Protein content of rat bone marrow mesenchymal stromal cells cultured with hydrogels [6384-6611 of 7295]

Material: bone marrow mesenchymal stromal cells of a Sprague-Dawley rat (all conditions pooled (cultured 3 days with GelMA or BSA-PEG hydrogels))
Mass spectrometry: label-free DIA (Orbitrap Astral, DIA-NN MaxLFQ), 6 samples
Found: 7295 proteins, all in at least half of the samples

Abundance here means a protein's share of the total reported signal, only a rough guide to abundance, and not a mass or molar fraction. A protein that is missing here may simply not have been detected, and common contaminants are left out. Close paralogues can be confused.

6384. Fryl – FRY like transcription coactivator [4.8 ppm]
6385. Shroom4 – Shroom family member 4 [4.7 ppm]
6386. Sirt4 – NAD-dependent protein lipoamidase sirtuin-4, mitochondrial [4.7 ppm]
6387. Pex3 – Peroxisomal biogenesis factor 3 [4.7 ppm]
6388. Cdk12 – Cyclin-dependent kinase 12 [4.7 ppm]
6389. Glmn – Glomulin, FKBP associated protein [4.7 ppm]
6390. Nos1ap – Nitric oxide synthase 1 adaptor protein [4.7 ppm, found in 5 of 6]
6391. Tmem237 – Transmembrane protein 237 [4.7 ppm, found in 5 of 6]
6392. Thumpd3 – THUMP domain containing 3 [4.7 ppm, found in 5 of 6]
6393. Flt1 – Vascular endothelial growth factor receptor 1 [4.7 ppm, found in 3 of 6]
6394. Nsrp1 – Nuclear speckle splicing regulatory protein 1 [4.7 ppm]
6395. Xylt1 – Xylosyltransferase 1 [4.7 ppm]
6396. Lrrc8c – Volume-regulated anion channel subunit LRRC8C [4.7 ppm, found in 5 of 6]
6397. Pnkd – PNKD metallo-beta-lactamase domain containing [4.7 ppm]
6398. Dcun1d2 – Defective in cullin neddylation 1 domain containing 2 [4.7 ppm, found in 5 of 6]
6399. Eef1akmt1 – EEF1A lysine methyltransferase 1 [4.7 ppm]
6400. Pmvk – Phosphomevalonate kinase [4.7 ppm, found in 5 of 6]
6401. Nr2c2 – Nuclear receptor subfamily 2, group C, member 2 [4.7 ppm]
6402. Sdhaf1 – Succinate dehydrogenase assembly factor 1, mitochondrial [4.7 ppm]
6403. Kalrn – non-specific serine/threonine protein kinase [4.6 ppm]
6404. Mrm3 – Mitochondrial rRNA methyltransferase 3 [4.6 ppm, found in 4 of 6]
6405. Csad – Cysteine sulfinic acid decarboxylase [4.6 ppm]
6406. Trim24 – Tripartite motif-containing 24 [4.6 ppm]
6407. Zcchc17 – Zinc finger CCHC-type containing 17 [4.6 ppm]
6408. Qki – QKI, KH domain containing RNA binding [4.6 ppm]
6409. Ric1 – Protein RIC1 homolog [4.6 ppm]
6410. Ppp1r3f – Protein phosphatase 1, regulatory subunit 3F [4.6 ppm]
6411. Ap1s2 – AP complex subunit sigma [4.6 ppm]
6412. Tpk1 – Thiamine pyrophosphokinase [4.6 ppm, found in 5 of 6]
6413. Rft1 – Protein RFT1 homolog [4.6 ppm]
6414. Kmt2a – Histone-lysine N-methyltransferase [4.6 ppm]
6415. Asnsd1 – Asparagine synthetase domain-containing protein 1 [4.6 ppm]
6416. Chkb – Choline/ethanolamine kinase [4.6 ppm]
6417. Zfp512b – Zinc finger protein 512B [4.6 ppm, found in 5 of 6]
6418. Cdkal1 – tRNA-t(6)A37 methylthiotransferase [4.6 ppm, found in 3 of 6]
6419. Kctd5 – BTB/POZ domain-containing protein KCTD5 [4.6 ppm]
6420. Bbs7 – Bardet-Biedl syndrome 7 [4.6 ppm]
6421. Dph5 – diphthine methyl ester synthase [4.6 ppm, found in 5 of 6]
6422. Micall1 – MICAL-like protein 1 [4.6 ppm]
6423. Polr2f – DNA-directed RNA polymerases I, II, and III subunit RPABC2 [4.6 ppm]
6424. Efs – Embryonal Fyn-associated substrate [4.6 ppm]
6425. Sema3d – Semaphorin 3D [4.6 ppm]
6426. Sephs2 – selenide, water dikinase [4.6 ppm, found in 4 of 6]
6427. Mocs2 – Molybdopterin synthase catalytic subunit [4.6 ppm, found in 5 of 6]
6428. Rbck1 – RanBP-type and C3HC4-type zinc finger-containing protein 1 [4.6 ppm]
6429. Zfp532 – Zinc finger protein 532 [4.6 ppm]
6430. Zfp428 – Zinc finger protein 428 [4.6 ppm, found in 5 of 6]
6431. Cyp4f5 – Cytochrome P450 4F5 [4.6 ppm, found in 5 of 6]
6432. Ripk2 – Receptor-interacting serine/threonine-protein kinase 2 [4.5 ppm]
6433. Mettl15 – Methyltransferase like 15 [4.5 ppm]
6434. Alg1 – ALG1, chitobiosyldiphosphodolichol beta-mannosyltransferase [4.5 ppm, found in 5 of 6]
6435. Clk1 – dual-specificity kinase [4.5 ppm, found in 5 of 6]
6436. Tarbp2 – RISC-loading complex subunit TARBP2 [4.5 ppm]
6437. Ltbr – Lymphotoxin beta receptor [4.5 ppm]
6438. Wdr35 – WD repeat-containing protein 35 [4.5 ppm]
6439. Aff1 – ALF transcription elongation factor 1 [4.5 ppm]
6440. Ncoa6 – Nuclear receptor coactivator 6 [4.5 ppm, found in 5 of 6]
6441. Q505I4 – UPF0235 protein C15orf40 homolog [4.5 ppm, found in 5 of 6]
6442. KIAA0319l – Dyslexia susceptibility 2-like [4.5 ppm]
6443. Ctu1 – Cytoplasmic tRNA 2-thiolation protein 1 [4.5 ppm, found in 5 of 6]
6444. Ncoa4 – Nuclear receptor coactivator 4 [4.5 ppm]
6445. Slit1 – Slit homolog 1 protein [4.5 ppm, found in 3 of 6]
6446. Adcy5 – Adenylate cyclase type 5 [4.5 ppm]
6447. Rps6ka4 – Ribosomal protein S6 kinase [4.5 ppm, found in 4 of 6]
6448. Vrk2 – non-specific serine/threonine protein kinase [4.5 ppm]
6449. Itga9 – Integrin subunit alpha 9 [4.5 ppm, found in 4 of 6]
6450. Wdr7 – WD repeat-containing protein 7 [4.5 ppm]
6451. E2f4 – E2F transcription factor 4 [4.5 ppm]
6452. Ifrd1 – Interferon-related developmental regulator 1 [4.5 ppm]
6453. Ctu2 – Cytoplasmic tRNA 2-thiolation protein 2 [4.5 ppm]
6454. Slc25a15 – Mitochondrial ornithine transporter 1 [4.5 ppm]
6455. Cyp4f39 – Cytochrome P450, family 4, subfamily f, polypeptide 39 [4.5 ppm]
6456. Per1 – Period circadian protein homolog 1 [4.5 ppm, found in 5 of 6]
6457. Gatb – Glutamyl-tRNA(Gln) amidotransferase subunit B, mitochondrial [4.5 ppm]
6458. Cavin2 – Caveolae-associated protein 2 [4.5 ppm, found in 3 of 6]
6459. Mrps14 – Mitochondrial ribosomal protein S14 [4.4 ppm]
6460. Dpy19l3 – Dpy-19 like C-mannosyltransferase 3 [4.4 ppm, found in 5 of 6]
6461. Nudt4 – diphosphoinositol-polyphosphate diphosphatase [4.4 ppm]
6462. Nhs – NHS actin remodeling regulator [4.4 ppm]
6463. Thap11 – THAP domain-containing protein 11 [4.4 ppm]
6464. St7 – Suppressor of tumorigenicity 7 protein [4.4 ppm, found in 5 of 6]
6465. Sp110 – Sp110 nuclear body protein [4.4 ppm, found in 5 of 6]
6466. Tap2 – ABC-type antigen peptide transporter [4.4 ppm]
6467. Nktr – peptidylprolyl isomerase [4.4 ppm]
6468. Tfdp1 – Transcription factor [4.4 ppm, found in 4 of 6]
6469. Tspan14 – Tetraspanin [4.4 ppm]
6470. Zfp503 – Zinc finger protein 503 [4.4 ppm, found in 4 of 6]
6471. Ephx2 – Bifunctional epoxide hydrolase 2 [4.4 ppm]
6472. Katnal1 – Katanin p60 ATPase-containing subunit A-like 1 [4.4 ppm]
6473. Antkmt – Adenine nucleotide translocase lysine methyltransferase [4.4 ppm]
6474. B3gnt2 – Hexosyltransferase [4.4 ppm]
6475. Mtcl1 – Microtubule crosslinking factor 1 [4.4 ppm, found in 4 of 6]
6476. Smg1 – non-specific serine/threonine protein kinase [4.4 ppm]
6477. Traf7 – TNF receptor associated factor 7 [4.4 ppm]
6478. Tmem143 – Transmembrane protein 143 [4.4 ppm]
6479. Cdc27 – Cell division cycle protein 27 homolog [4.4 ppm, found in 5 of 6]
6480. Lysmd1 – LysM and putative peptidoglycan-binding domain-containing protein 1 [4.4 ppm]
6481. Rnf41 – RING-type E3 ubiquitin transferase [4.3 ppm]
6482. Smg8 – Nonsense-mediated mRNA decay factor SMG8 [4.3 ppm]
6483. Phf21a – PHD finger protein 21A [4.3 ppm, found in 5 of 6]
6484. Chic2 – Cysteine-rich hydrophobic domain 2 [4.3 ppm, found in 5 of 6]
6485. Mgat5 – Alpha-1,6-mannosylglycoprotein 6-beta-N-acetylglucosaminyltransferase A [4.3 ppm]
6486. Fstl1 – Follistatin-related protein 1 [4.3 ppm, found in 5 of 6]
6487. Srebf2 – Sterol regulatory element-binding protein 2 [4.3 ppm, found in 5 of 6]
6488. Bbs2 – BBSome complex member BBS2 [4.3 ppm]
6489. Strada – STE20-related kinase adapter protein alpha [4.3 ppm]
6490. Ttpal – Alpha tocopherol transfer protein like [4.3 ppm]
6491. Smim14 – Small integral membrane protein 14 [4.3 ppm]
6492. Pi4k2b – Phosphatidylinositol 4-kinase type 2-beta [4.3 ppm]
6493. Casq2 – Calsequestrin [4.3 ppm]
6494. Osbpl2 – Oxysterol-binding protein [4.3 ppm]
6495. Kdm4a – [histone H3]-trimethyl-L-lysine(9) demethylase [4.3 ppm]
6496. Mnt – MAX network transcriptional repressor [4.3 ppm]
6497. Sdk1 – Sidekick cell adhesion molecule 1 [4.3 ppm]
6498. Runx3 – Runt-related transcription factor [4.3 ppm, found in 5 of 6]
6499. Iba57 – Iron-sulfur cluster assembly factor IBA57 [4.3 ppm, found in 5 of 6]
6500. Nsd3 – Nuclear receptor binding SET domain protein 3 [4.3 ppm]
6501. Mt-atp6 – ATP synthase F(0) complex subunit a [4.3 ppm]
6502. Casp9 – Caspase-9 [4.3 ppm]
6503. Ugp2 – UTP--glucose-1-phosphate uridylyltransferase [4.3 ppm]
6504. Myo19 – Myosin XIX [4.3 ppm, found in 5 of 6]
6505. Usp3 – Ubiquitin carboxyl-terminal hydrolase [4.3 ppm]
6506. Frmd4a – FERM domain containing 4A [4.3 ppm]
6507. Prmt7 – Protein arginine N-methyltransferase 7 [4.3 ppm, found in 5 of 6]
6508. Ddx52 – Probable ATP-dependent RNA helicase DDX52 [4.3 ppm]
6509. Bmal1 – Basic helix-loop-helix ARNT-like protein 1 [4.3 ppm]
6510. Garre1 – Granule associated Rac and RHOG effector 1 [4.3 ppm]
6511. LOC120100784 – Spindlin-1-like [4.3 ppm]
6512. Sema3e – Semaphorin 3E [4.3 ppm, found in 5 of 6]
6513. Castor2 – Cytosolic arginine sensor for mTORC1 subunit 2 [4.3 ppm]
6514. Tefm – Transcription elongation factor, mitochondrial [4.2 ppm]
6515. Riok3 – Serine/threonine-protein kinase RIO3 [4.2 ppm]
6516. Riok1 – Serine/threonine-protein kinase RIO1 [4.2 ppm]
6517. Msantd2 – Myb/SANT DNA binding domain containing 2 [4.2 ppm, found in 5 of 6]
6518. Sema3f – Semaphorin 3F [4.2 ppm]
6519. Med29 – Mediator of RNA polymerase II transcription subunit 29 [4.2 ppm]
6520. Saraf – Store-operated calcium entry-associated regulatory factor [4.2 ppm]
6521. Mvb12b – Multivesicular body subunit 12B [4.2 ppm]
6522. Slc25a42 – Mitochondrial coenzyme A transporter SLC25A42 [4.2 ppm, found in 5 of 6]
6523. Parp16 – Protein mono-ADP-ribosyltransferase PARP16 [4.2 ppm]
6524. Ino80c – INO80 complex subunit C [4.2 ppm, found in 4 of 6]
6525. Fam117b – Family with sequence similarity 117, member B [4.2 ppm]
6526. Traf6 – TNF receptor-associated factor 6 [4.2 ppm]
6527. Aptx – Aprataxin [4.2 ppm, found in 5 of 6]
6528. Tex2 – Testis expressed 2 [4.2 ppm]
6529. Irs1 – Insulin receptor substrate 1 [4.2 ppm]
6530. Sec14l2 – SEC14-like protein 2 [4.2 ppm, found in 5 of 6]
6531. Cyp4b1 – Cytochrome P450 4B1 [4.2 ppm, found in 5 of 6]
6532. Rsbn1 – Round spermatid basic protein 1 [4.2 ppm]
6533. Keap1 – Kelch-like ECH-associated protein 1 [4.2 ppm]
6534. Elf1 – E74 like ETS transcription factor 1 [4.2 ppm, found in 5 of 6]
6535. Nfrkb – Nuclear factor related to kappa B binding protein [4.2 ppm]
6536. Gng8 – Guanine nucleotide-binding protein G(I)/G(S)/G(O) subunit gamma-8 [4.2 ppm, found in 5 of 6]
6537. Samd4b – Sterile alpha motif domain containing 4B [4.2 ppm]
6538. C7h8orf33 – Similar to human chromosome 8 open reading frame 33 [4.2 ppm]
6539. Chuk – Inhibitor of nuclear factor kappa-B kinase subunit alpha [4.2 ppm]
6540. Oma1 – Metalloendopeptidase OMA1, mitochondrial [4.2 ppm]
6541. Pdgfc – Platelet-derived growth factor C [4.2 ppm]
6542. Zfyve1 – Zinc finger FYVE-type containing 1 [4.2 ppm]
6543. Mtus1 – Growth factor inhibitor [4.2 ppm, found in 5 of 6]
6544. Dhx8 – RNA helicase [4.1 ppm]
6545. Fbxo7 – F-box only protein 7 [4.1 ppm]
6546. Selenos – Selenoprotein S [4.1 ppm, found in 5 of 6]
6547. Zscan21 – Zinc finger and SCAN domain containing 21 [4.1 ppm, found in 5 of 6]
6548. Stoml1 – Stomatin like 1 [4.1 ppm]
6549. Sat2 – Spermidine/spermine N1-acetyltransferase family member 2 [4.1 ppm, found in 4 of 6]
6550. Ctdnep1 – CTD nuclear envelope phosphatase 1 [4.1 ppm]
6551. Them4 – Acyl-coenzyme A thioesterase THEM4 [4.1 ppm]
6552. Senp7 – Sentrin-specific protease 7 [4.1 ppm]
6553. Trpc4ap – Transient receptor potential cation channel, subfamily C, member 4 associated protein [4.1 ppm, found in 5 of 6]
6554. Wdtc1 – WD and tetratricopeptide repeats 1 [4.1 ppm]
6555. Efcab7 – EF-hand calcium binding domain 7 [4.1 ppm]
6556. Mettl14 – N6-adenosine-methyltransferase non-catalytic subunit [4.1 ppm, found in 5 of 6]
6557. Thbd – Thrombomodulin [4.1 ppm]
6558. Dact3 – Dishevelled-binding antagonist of beta-catenin 3 [4.1 ppm]
6559. Bap1 – Ubiquitin carboxyl-terminal hydrolase BAP1 [4.1 ppm, found in 5 of 6]
6560. Zbed6 – Zinc finger, BED-type containing 6 [4.1 ppm, found in 5 of 6]
6561. Pomp – Proteasome maturation protein [4.1 ppm]
6562. Scap – Sterol regulatory element-binding protein cleavage-activating protein [4.1 ppm]
6563. Sos1 – SOS Ras/Rac guanine nucleotide exchange factor 1 [4.1 ppm]
6564. Cmss1 – Protein CMSS1 [4.1 ppm]
6565. Smc4 – Structural maintenance of chromosomes protein [4.1 ppm]
6566. Eef1akmt2 – EEF1A lysine methyltransferase 2 [4.1 ppm]
6567. Smim8 – Small integral membrane protein 8 [4.1 ppm, found in 5 of 6]
6568. Dixdc1 – Dixin [4.1 ppm]
6569. Hspa12b – Heat shock protein family A (Hsp70) member 12B [4.1 ppm]
6570. Unc93b1 – Unc-93 homolog B1, TLR signaling regulator [4.1 ppm]
6571. Mb21d2 – Mab-21 domain containing 2 [4.1 ppm, found in 5 of 6]
6572. Fam76a – Family with sequence similarity 76, member A [4 ppm, found in 5 of 6]
6573. Inpp4a – phosphatidylinositol-3,4-bisphosphate 4-phosphatase [4 ppm, found in 4 of 6]
6574. Thbs3 – Thrombospondin 3 [4 ppm, found in 5 of 6]
6575. Ttc28 – Tetratricopeptide repeat domain 28 [4 ppm]
6576. Nuak1 – non-specific serine/threonine protein kinase [4 ppm, found in 5 of 6]
6577. Urb1 – URB1 ribosome biogenesis homolog [4 ppm]
6578. Cadm4 – Cell adhesion molecule 4 [4 ppm, found in 3 of 6]
6579. Cfap298 – Cilia- and flagella-associated protein 298 [4 ppm]
6580. Med20 – Mediator of RNA polymerase II transcription subunit 20 [4 ppm]
6581. Pigo – GPI ethanolamine phosphate transferase 3 [4 ppm]
6582. Nemp1 – Nuclear envelope integral membrane protein 1 [4 ppm, found in 4 of 6]
6583. Sirt6 – protein acetyllysine N-acetyltransferase [4 ppm, found in 5 of 6]
6584. Plekhh2 – Pleckstrin homology, MyTH4 and FERM domain containing H2 [4 ppm, found in 5 of 6]
6585. Sh2b1 – SH2B adapter protein 1 [4 ppm]
6586. Slc4a7 – Anion exchange protein [4 ppm]
6587. Meak7 – MTOR-associated protein MEAK7 [4 ppm]
6588. Tafazzin – Tafazzin family protein [4 ppm, found in 4 of 6]
6589. Gpam – Glycerol-3-phosphate acyltransferase 1, mitochondrial [4 ppm]
6590. Trnau1ap – tRNA selenocysteine 1-associated protein 1 [4 ppm]
6591. Dennd4a – DENN domain containing 4A [4 ppm, found in 5 of 6]
6592. Chchd5 – Coiled-coil-helix-coiled-coil-helix domain containing 5 [4 ppm, found in 5 of 6]
6593. Cpeb2 – Cytoplasmic polyadenylation element binding protein 2 [4 ppm, found in 5 of 6]
6594. Mtmr3 – Phosphatidylinositol-3-phosphate phosphatase [4 ppm]
6595. Anks1a – Ankyrin repeat and sterile alpha motif domain containing 1A [4 ppm]
6596. Dnajb6 – DnaJ heat shock protein family (Hsp40) member B6 [4 ppm]
6597. Dnajc21 – DnaJ heat shock protein family (Hsp40) member C21 [4 ppm, found in 5 of 6]
6598. Rbks – Ribokinase [3.9 ppm]
6599. Uxt – Protein UXT [3.9 ppm]
6600. Gskip – GSK3B-interacting protein [3.9 ppm]
6601. Vezt – Vezatin [3.9 ppm, found in 5 of 6]
6602. Fcf1 – Fcf1 rRNA-processing protein [3.9 ppm]
6603. Garem1 – GRB2 associated regulator of MAPK1 subtype 1 [3.9 ppm, found in 5 of 6]
6604. Crym – Ketimine reductase mu-crystallin [3.9 ppm, found in 5 of 6]
6605. Ccdc8 – Coiled-coil domain-containing protein 8 [3.9 ppm]
6606. Elovl1 – Elongation of very long chain fatty acids protein [3.9 ppm]
6607. Ap5z1 – Adaptor related protein complex 5 subunit zeta 1 [3.9 ppm]
6608. Gk – Glycerol kinase [3.9 ppm, found in 5 of 6]
6609. Gramd1a – Protein Aster-A [3.9 ppm]
6610. Lyrm7 – Complex III assembly factor LYRM7 [3.9 ppm]
6611. Synrg – Synergin, gamma [3.9 ppm]